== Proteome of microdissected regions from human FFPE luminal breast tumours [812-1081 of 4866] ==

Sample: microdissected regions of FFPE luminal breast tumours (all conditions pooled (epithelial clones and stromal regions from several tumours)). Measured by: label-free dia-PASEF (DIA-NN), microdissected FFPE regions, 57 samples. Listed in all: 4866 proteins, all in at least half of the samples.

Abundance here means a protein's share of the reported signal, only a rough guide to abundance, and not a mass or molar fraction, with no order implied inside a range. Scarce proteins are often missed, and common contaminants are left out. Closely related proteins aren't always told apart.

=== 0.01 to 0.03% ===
{"Gene": "ABAT", "Name": "4-aminobutyrate aminotransferase, mitochondrial"}
{"Gene": "ACADSB", "Name": "Short/branched chain specific acyl-CoA dehydrogenase, mitochondrial"}
{"Gene": "ACIN1", "Name": "Apoptotic chromatin condensation inducer in the nucleus"}
{"Gene": "ACTL6A", "Name": "Actin-like protein 6A"}
{"Gene": "ACTN2", "Name": "Alpha-actinin-2"}
{"Gene": "ADSS2", "Name": "Adenylosuccinate synthetase isozyme 2"}
{"Gene": "AFDN", "Name": "Afadin"}
{"Gene": "AHSG", "Name": "Alpha-2-HS-glycoprotein"}
{"Gene": "AIFM1", "Name": "Apoptosis-inducing factor 1, mitochondrial"}
{"Gene": "AK1", "Name": "Adenylate kinase isoenzyme 1"}
{"Gene": "AK3", "Name": "GTP:AMP phosphotransferase AK3, mitochondrial"}
{"Gene": "ALDH4A1", "Name": "Delta-1-pyrroline-5-carboxylate dehydrogenase, mitochondrial"}
{"Gene": "ALYREF", "Name": "THO complex subunit 4"}
{"Gene": "AMDHD2", "Name": "N-acetylglucosamine-6-phosphate deacetylase"}
{"Gene": "AOC3", "Name": "Amine oxidase [copper-containing] 3"}
{"Gene": "AP2B1", "Name": "AP-2 complex subunit beta"}
{"Gene": "API5", "Name": "Apoptosis inhibitor 5"}
{"Gene": "ARCN1", "Name": "Coatomer subunit delta"}
{"Gene": "ARF1", "Name": "ADP-ribosylation factor 1"}
{"Gene": "ARL3", "Name": "ADP-ribosylation factor-like protein 3"}
{"Gene": "ARPC1A", "Name": "Actin-related protein 2/3 complex subunit 1A"}
{"Gene": "ARPC2", "Name": "Actin-related protein 2/3 complex subunit 2"}
{"Gene": "ARPC5L", "Name": "Actin-related protein 2/3 complex subunit 5-like protein"}
{"Gene": "ASAH1", "Name": "Acid ceramidase"}
{"Gene": "ASPH", "Name": "Aspartyl/asparaginyl beta-hydroxylase"}
{"Gene": "ATP6V1A", "Name": "V-type proton ATPase catalytic subunit A"}
{"Gene": "ATP6V1H", "Name": "V-type proton ATPase subunit H"}
{"Gene": "BACC1", "Name": "BPTF-associated chromatin complex component 1"}
{"Gene": "BASP1", "Name": "Brain acid soluble protein 1"}
{"Gene": "BAX", "Name": "Apoptosis regulator BAX"}
{"Gene": "BCAM", "Name": "Basal cell adhesion molecule"}
{"Gene": "BCAP31", "Name": "B-cell receptor-associated protein 31"}
{"Gene": "BPNT1", "Name": "3'(2'),5'-bisphosphate nucleotidase 1"}
{"Gene": "C1QBP", "Name": "Complement component 1 Q subcomponent-binding protein, mitochondrial"}
{"Gene": "CAPNS1", "Name": "Calpain small subunit 1"}
{"Gene": "CCS", "Name": "Copper chaperone for superoxide dismutase"}
{"Gene": "CD2AP", "Name": "CD2-associated protein"}
{"Gene": "CDC37", "Name": "Hsp90 co-chaperone Cdc37"}
{"Gene": "CDC42", "Name": "Cell division control protein 42 homolog"}
{"Gene": "CFB", "Name": "Complement factor B"}
{"Gene": "CIAPIN1", "Name": "Anamorsin"}
{"Gene": "CNN1", "Name": "Calponin-1"}
{"Gene": "CNPY3", "Name": "Protein canopy homolog 3"}
{"Gene": "COPE", "Name": "Coatomer subunit epsilon"}
{"Gene": "COPS7A", "Name": "COP9 signalosome complex subunit 7a"}
{"Gene": "COX6B1", "Name": "Cytochrome c oxidase subunit 6B1"}
{"Gene": "CP", "Name": "Ceruloplasmin"}
{"Gene": "CPSF6", "Name": "Cleavage and polyadenylation specificity factor subunit 6"}
{"Gene": "CPSF7", "Name": "Cleavage and polyadenylation specificity factor subunit 7"}
{"Gene": "CSTF2", "Name": "Cleavage stimulation factor subunit 2"}
{"Gene": "CTBP1", "Name": "C-terminal-binding protein 1"}
{"Gene": "CTNNB1", "Name": "Catenin beta-1"}
{"Gene": "CTPS2", "Name": "CTP synthase 2"}
{"Gene": "CYB5R1", "Name": "NADH-cytochrome b5 reductase 1"}
{"Gene": "DCTN1", "Name": "Dynactin subunit 1"}
{"Gene": "DDAH2", "Name": "Putative hydrolase DDAH2"}
{"Gene": "DDX23", "Name": "Probable ATP-dependent RNA helicase DDX23"}
{"Gene": "DEK", "Name": "Protein DEK"}
{"Gene": "DERA", "Name": "Deoxyribose-phosphate aldolase"}
{"Gene": "DIABLO", "Name": "Diablo IAP-binding mitochondrial protein"}
{"Gene": "DNAJB1", "Name": "DnaJ homolog subfamily B member 1"}
{"Gene": "DNM1L", "Name": "Dynamin-1-like protein"}
{"Gene": "DNM2", "Name": "Dynamin-2"}
{"Gene": "DR1", "Name": "Protein Dr1"}
{"Gene": "DTYMK", "Name": "Thymidylate kinase"}
{"Gene": "EFHD1", "Name": "EF-hand domain-containing protein D1"}
{"Gene": "EHD1", "Name": "EH domain-containing protein 1"}
{"Gene": "EHD2", "Name": "EH domain-containing protein 2"}
{"Gene": "EIF1AX", "Name": "Eukaryotic translation initiation factor 1A, X-chromosomal"}
{"Gene": "EIF2S3", "Name": "Eukaryotic translation initiation factor 2 subunit 3"}
{"Gene": "EIF3D", "Name": "Eukaryotic translation initiation factor 3 subunit D"}
{"Gene": "EIF3H", "Name": "Eukaryotic translation initiation factor 3 subunit H"}
{"Gene": "EIF5A", "Name": "Eukaryotic translation initiation factor 5A-1"}
{"Gene": "EMD", "Name": "Emerin"}
{"Gene": "EPHX1", "Name": "Epoxide hydrolase 1"}
{"Gene": "EPPK1", "Name": "Epiplakin"}
{"Gene": "EPRS1", "Name": "Bifunctional glutamate/proline--tRNA ligase"}
{"Gene": "F2", "Name": "Prothrombin"}
{"Gene": "FABP3", "Name": "Fatty acid-binding protein, heart"}
{"Gene": "FABP4", "Name": "Fatty acid-binding protein, adipocyte"}
{"Gene": "FERMT3", "Name": "Fermitin family homolog 3"}
{"Gene": "FKBP1A", "Name": "Peptidyl-prolyl cis-trans isomerase FKBP1A"}
{"Gene": "FKBP9", "Name": "Peptidyl-prolyl cis-trans isomerase FKBP9"}
{"Gene": "FLOT1", "Name": "Flotillin-1"}
{"Gene": "FUBP3", "Name": "Far upstream element-binding protein 3"}
{"Gene": "FUCA1", "Name": "Tissue alpha-L-fucosidase"}
{"Gene": "GFM1", "Name": "Elongation factor G, mitochondrial"}
{"Gene": "GGCT", "Name": "Gamma-glutamylcyclotransferase"}
{"Gene": "GLIPR2", "Name": "Golgi-associated plant pathogenesis-related protein 1"}
{"Gene": "GLO1", "Name": "Lactoylglutathione lyase"}
{"Gene": "GLUL", "Name": "Glutamine synthetase"}
{"Gene": "GMDS", "Name": "GDP-mannose 4,6 dehydratase"}
{"Gene": "GMFB", "Name": "Glia maturation factor beta"}
{"Gene": "GMPPB", "Name": "Mannose-1-phosphate guanylyltransferase catalytic subunit beta"}
{"Gene": "GNA13", "Name": "Guanine nucleotide-binding protein subunit alpha-13"}
{"Gene": "GRHPR", "Name": "Glyoxylate reductase/hydroxypyruvate reductase"}
{"Gene": "GSDMD", "Name": "Gasdermin-D"}
{"Gene": "HADHA", "Name": "Trifunctional enzyme subunit alpha, mitochondrial"}
{"Gene": "HARS1", "Name": "Histidine--tRNA ligase, cytoplasmic"}
{"Gene": "HDAC1", "Name": "Histone deacetylase 1"}
{"Gene": "HEBP1", "Name": "Heme-binding protein 1"}
{"Gene": "HEBP2", "Name": "Heme-binding protein 2"}
{"Gene": "HINT2", "Name": "Adenosine 5'-monophosphoramidase HINT2"}
{"Gene": "HLA-B", "Name": "HLA class I histocompatibility antigen, B alpha chain"}
{"Gene": "HMGA1", "Name": "High mobility group protein HMG-I/HMG-Y"}
{"Gene": "HMGB2", "Name": "High mobility group protein B2"}
{"Gene": "HPRT1", "Name": "Hypoxanthine-guanine phosphoribosyltransferase"}
{"Gene": "IARS1", "Name": "Isoleucine--tRNA ligase, cytoplasmic"}
{"Gene": "IDH2", "Name": "Isocitrate dehydrogenase [NADP], mitochondrial"}
{"Gene": "IGHV3-7", "Name": "Immunoglobulin heavy variable 3-7"}
{"Gene": "IL16", "Name": "Pro-interleukin-16"}
{"Gene": "IMPDH2", "Name": "Inosine-5'-monophosphate dehydrogenase 2"}
{"Gene": "IRGQ", "Name": "Immunity-related GTPase family Q protein"}
{"Gene": "ISOC1", "Name": "Isochorismatase domain-containing protein 1"}
{"Gene": "ITGB2", "Name": "Integrin beta-2"}
{"Gene": "ITIH4", "Name": "Inter-alpha-trypsin inhibitor heavy chain H4"}
{"Gene": "IVD", "Name": "Isovaleryl-CoA dehydrogenase, mitochondrial"}
{"Gene": "JCHAIN", "Name": "Immunoglobulin J chain"}
{"Gene": "LAMP2", "Name": "Lysosome-associated membrane glycoprotein 2"}
{"Gene": "LAMTOR1", "Name": "Ragulator complex protein LAMTOR1"}
{"Gene": "LANCL1", "Name": "Glutathione S-transferase LANCL1"}
{"Gene": "LARS1", "Name": "Leucine--tRNA ligase, cytoplasmic"}
{"Gene": "LIMA1", "Name": "LIM domain and actin-binding protein 1"}
{"Gene": "LPP", "Name": "Lipoma-preferred partner"}
{"Gene": "LRRC59", "Name": "Leucine-rich repeat-containing protein 59"}
{"Gene": "LRRFIP1", "Name": "Leucine-rich repeat flightless-interacting protein 1"}
{"Gene": "LSM3", "Name": "U6 snRNA-associated Sm-like protein LSm3"}
{"Gene": "LUC7L2", "Name": "Putative RNA-binding protein Luc7-like 2"}
{"Gene": "MAGT1", "Name": "Dolichyl-diphosphooligosaccharide--protein glycosyltransferase subunit MAGT1"}
{"Gene": "MAOB", "Name": "Amine oxidase [flavin-containing] B"}
{"Gene": "MAP1S", "Name": "Microtubule-associated protein 1S"}
{"Gene": "MAPK3", "Name": "Mitogen-activated protein kinase 3"}
{"Gene": "MAPT", "Name": "Microtubule-associated protein tau"}
{"Gene": "MECP2", "Name": "Methyl-CpG-binding protein 2"}
{"Gene": "MLEC", "Name": "Malectin"}
{"Gene": "MYEF2", "Name": "Myelin expression factor 2"}
{"Gene": "MYH10", "Name": "Myosin-10"}
{"Gene": "MYH11", "Name": "Myosin-11"}
{"Gene": "MYL3/MYL1", "Name": "Myosin light chain 3"}
{"Gene": "NACA", "Name": "Nascent polypeptide-associated complex subunit alpha, muscle-specific form"}
{"Gene": "NANS", "Name": "N-acetylneuraminate-9-phosphate synthase"}
{"Gene": "NAPRT", "Name": "Nicotinate phosphoribosyltransferase"}
{"Gene": "NCSTN", "Name": "Nicastrin"}
{"Gene": "NDUFA13", "Name": "NADH dehydrogenase [ubiquinone] 1 alpha subcomplex subunit 13"}
{"Gene": "NENF", "Name": "Neudesin"}
{"Gene": "NID2", "Name": "Nidogen-2"}
{"Gene": "NIT2", "Name": "Omega-amidase NIT2"}
{"Gene": "NOP56", "Name": "Nucleolar protein 56"}
{"Gene": "NOP58", "Name": "Nucleolar protein 58"}
{"Gene": "NSF", "Name": "Vesicle-fusing ATPase"}
{"Gene": "NUDT21", "Name": "Cleavage and polyadenylation specificity factor subunit 5"}
{"Gene": "NUP210", "Name": "Nuclear pore membrane glycoprotein 210"}
{"Gene": "NUP93", "Name": "Nuclear pore complex protein Nup93"}
{"Gene": "OCIAD1", "Name": "OCIA domain-containing protein 1"}
{"Gene": "OGDH", "Name": "2-oxoglutarate dehydrogenase complex component E1"}
{"Gene": "OGT", "Name": "UDP-N-acetylglucosamine--peptide N-acetylglucosaminyltransferase 110 kDa subunit"}
{"Gene": "OTUB1", "Name": "Ubiquitin thioesterase OTUB1"}
{"Gene": "PAFAH1B2", "Name": "Platelet-activating factor acetylhydrolase IB subunit alpha2"}
{"Gene": "PAICS", "Name": "Bifunctional phosphoribosylaminoimidazole carboxylase/phosphoribosylaminoimidazole succinocarboxamide synthetase"}
{"Gene": "PAK2", "Name": "Serine/threonine-protein kinase PAK 2"}
{"Gene": "PCYT1A", "Name": "Choline-phosphate cytidylyltransferase A"}
{"Gene": "PDCD10", "Name": "Programmed cell death protein 10"}
{"Gene": "PDCD6", "Name": "Programmed cell death protein 6"}
{"Gene": "PDHB", "Name": "Pyruvate dehydrogenase E1 component subunit beta, mitochondrial"}
{"Gene": "PDLIM7", "Name": "PDZ and LIM domain protein 7"}
{"Gene": "PEPD", "Name": "Xaa-Pro dipeptidase"}
{"Gene": "PFDN2", "Name": "Prefoldin subunit 2"}
{"Gene": "PICALM", "Name": "Phosphatidylinositol-binding clathrin assembly protein"}
{"Gene": "PLGRKT", "Name": "Plasminogen receptor (KT)"}
{"Gene": "PNN", "Name": "Pinin"}
{"Gene": "PPCS", "Name": "Phosphopantothenate--cysteine ligase"}
{"Gene": "PPP1R12A", "Name": "Protein phosphatase 1 regulatory subunit 12A"}
{"Gene": "PPP1R7", "Name": "Protein phosphatase 1 regulatory subunit 7"}
{"Gene": "PPP2CB", "Name": "Serine/threonine-protein phosphatase 2A catalytic subunit beta isoform"}
{"Gene": "PPP3CA", "Name": "Protein phosphatase 3 catalytic subunit alpha"}
{"Gene": "PREX1", "Name": "Phosphatidylinositol 3,4,5-trisphosphate-dependent Rac exchanger 1 protein"}
{"Gene": "PRKAR1A", "Name": "cAMP-dependent protein kinase type I-alpha regulatory subunit"}
{"Gene": "PSMA6", "Name": "Proteasome subunit alpha type-6"}
{"Gene": "PSMA7", "Name": "Proteasome subunit alpha type-7"}
{"Gene": "PSMB8", "Name": "Proteasome subunit beta type-8"}
{"Gene": "PSMC6", "Name": "26S proteasome regulatory subunit 10B"}
{"Gene": "PSMD6", "Name": "26S proteasome non-ATPase regulatory subunit 6"}
{"Gene": "PTBP2", "Name": "Polypyrimidine tract-binding protein 2"}
{"Gene": "PTK7", "Name": "Inactive tyrosine-protein kinase 7"}
{"Gene": "PTPA", "Name": "Serine/threonine-protein phosphatase 2A activator"}
{"Gene": "PURA", "Name": "Transcriptional activator protein Pur-alpha"}
{"Gene": "RAB10", "Name": "Ras-related protein Rab-10"}
{"Gene": "RAB2A", "Name": "Ras-related protein Rab-2A"}
{"Gene": "RAB5C", "Name": "Ras-related protein Rab-5C"}
{"Gene": "RAD23A", "Name": "UV excision repair protein RAD23 homolog A"}
{"Gene": "RARS1", "Name": "Arginine--tRNA ligase, cytoplasmic"}
{"Gene": "RCN1", "Name": "Reticulocalbin-1"}
{"Gene": "REEP6", "Name": "Receptor expression-enhancing protein 6"}
{"Gene": "RNASET2", "Name": "Ribonuclease T2"}
{"Gene": "RNPS1", "Name": "RNA-binding protein with serine-rich domain 1"}
{"Gene": "RPL32", "Name": "Large ribosomal subunit protein eL32"}
{"Gene": "RPL37A", "Name": "Large ribosomal subunit protein eL43"}
{"Gene": "RPS15", "Name": "Small ribosomal subunit protein uS19"}
{"Gene": "RPS27", "Name": "Small ribosomal subunit protein eS27"}
{"Gene": "RPS27L", "Name": "Ribosomal protein eS27-like"}
{"Gene": "RUFY1", "Name": "RUN and FYVE domain-containing protein 1"}
{"Gene": "S100A11", "Name": "Protein S100-A11"}
{"Gene": "SAFB", "Name": "Scaffold attachment factor B1"}
{"Gene": "SAR1A", "Name": "Small COPII coat GTPase SAR1A"}
{"Gene": "SARS1", "Name": "Serine--tRNA ligase, cytoplasmic"}
{"Gene": "SCAMP2", "Name": "Secretory carrier-associated membrane protein 2"}
{"Gene": "SCAMP3", "Name": "Secretory carrier-associated membrane protein 3"}
{"Gene": "SEC16A", "Name": "Protein transport protein Sec16A"}
{"Gene": "SEC24C", "Name": "Protein transport protein Sec24C"}
{"Gene": "SERPINB9", "Name": "Serpin B9"}
{"Gene": "SF1", "Name": "Splicing factor 1"}
{"Gene": "SF3A3", "Name": "Splicing factor 3A subunit 3"}
{"Gene": "SF3B1", "Name": "Splicing factor 3B subunit 1"}
{"Gene": "SF3B3", "Name": "Splicing factor 3B subunit 3"}
{"Gene": "SGSH", "Name": "N-sulphoglucosamine sulphohydrolase"}
{"Gene": "SHMT2", "Name": "Serine hydroxymethyltransferase, mitochondrial"}
{"Gene": "SLC25A12", "Name": "Electrogenic aspartate/glutamate antiporter SLC25A12, mitochondrial"}
{"Gene": "SLC25A24", "Name": "Mitochondrial adenyl nucleotide antiporter SLC25A24"}
{"Gene": "SLC27A1", "Name": "Long-chain fatty acid transport protein 1"}
{"Gene": "SMC1A", "Name": "Structural maintenance of chromosomes protein 1A"}
{"Gene": "SMS", "Name": "Spermine synthase"}
{"Gene": "SNRPA1", "Name": "U2 small nuclear ribonucleoprotein A'"}
{"Gene": "SNRPD1", "Name": "Small nuclear ribonucleoprotein Sm D1"}
{"Gene": "SNRPD2", "Name": "Small nuclear ribonucleoprotein Sm D2"}
{"Gene": "SNTB2", "Name": "Beta-2-syntrophin"}
{"Gene": "SNX1", "Name": "Sorting nexin-1"}
{"Gene": "SNX12", "Name": "Sorting nexin-12"}
{"Gene": "SNX15", "Name": "Sorting nexin-15"}
{"Gene": "SNX6", "Name": "Sorting nexin-6"}
{"Gene": "SON", "Name": "Protein SON"}
{"Gene": "SQOR", "Name": "Sulfide:quinone oxidoreductase, mitochondrial"}
{"Gene": "SRC", "Name": "Proto-oncogene tyrosine-protein kinase Src"}
{"Gene": "SRSF10", "Name": "Serine/arginine-rich splicing factor 10"}
{"Gene": "SRSF5", "Name": "Serine/arginine-rich splicing factor 5"}
{"Gene": "SSR1", "Name": "Translocon-associated protein subunit alpha"}
{"Gene": "STK25", "Name": "Serine/threonine-protein kinase 25"}
{"Gene": "STX7", "Name": "Syntaxin-7"}
{"Gene": "SUCLG2", "Name": "Succinate--CoA ligase [GDP-forming] subunit beta, mitochondrial"}
{"Gene": "SWAP70", "Name": "Switch-associated protein 70"}
{"Gene": "TAPBP", "Name": "Tapasin"}
{"Gene": "TARS1", "Name": "Threonine--tRNA ligase 1, cytoplasmic"}
{"Gene": "TCEA1", "Name": "Transcription elongation factor A protein 1"}
{"Gene": "TFG", "Name": "Protein TFG"}
{"Gene": "THUMPD1", "Name": "THUMP domain-containing protein 1"}
{"Gene": "THYN1", "Name": "Thymocyte nuclear protein 1"}
{"Gene": "TIA1", "Name": "Cytotoxic granule associated RNA binding protein TIA1"}
{"Gene": "TKFC", "Name": "Triokinase/FMN cyclase"}
{"Gene": "TMED9", "Name": "Transmembrane emp24 domain-containing protein 9"}
{"Gene": "TMOD3", "Name": "Tropomodulin-3"}
{"Gene": "TOLLIP", "Name": "Toll-interacting protein"}
{"Gene": "TOMM20", "Name": "Mitochondrial import receptor subunit TOM20 homolog"}
{"Gene": "TOP1", "Name": "DNA topoisomerase 1"}
{"Gene": "TOP2B", "Name": "DNA topoisomerase 2-beta"}
{"Gene": "TPM2", "Name": "Tropomyosin beta chain"}
{"Gene": "TRAPPC3", "Name": "Trafficking protein particle complex subunit 3"}
{"Gene": "TRIM25", "Name": "E3 ubiquitin/ISG15 ligase TRIM25"}
{"Gene": "TRPS1", "Name": "Zinc finger transcription factor Trps1"}
{"Gene": "TTR", "Name": "Transthyretin"}
{"Gene": "TUBB2A", "Name": "Tubulin beta-2A chain"}
{"Gene": "TXNL1", "Name": "Thioredoxin-like protein 1"}
{"Gene": "UBA2", "Name": "SUMO-activating enzyme subunit 2"}
{"Gene": "UBE2M", "Name": "NEDD8-conjugating enzyme Ubc12"}
{"Gene": "UBE2V1", "Name": "Ubiquitin-conjugating enzyme E2 variant 1"}
{"Gene": "UCHL3", "Name": "Ubiquitin carboxyl-terminal hydrolase isozyme L3"}
{"Gene": "UGGT1", "Name": "UDP-glucose:glycoprotein glucosyltransferase 1"}
{"Gene": "VARS1", "Name": "Valine--tRNA ligase"}
{"Gene": "VPS26A", "Name": "Vacuolar protein sorting-associated protein 26A"}
{"Gene": "WARS1", "Name": "Tryptophan--tRNA ligase, cytoplasmic"}
{"Gene": "XRN2", "Name": "5'-3' exoribonuclease 2"}
{"Gene": "ZC3HAV1", "Name": "Zinc finger CCCH-type antiviral protein 1"}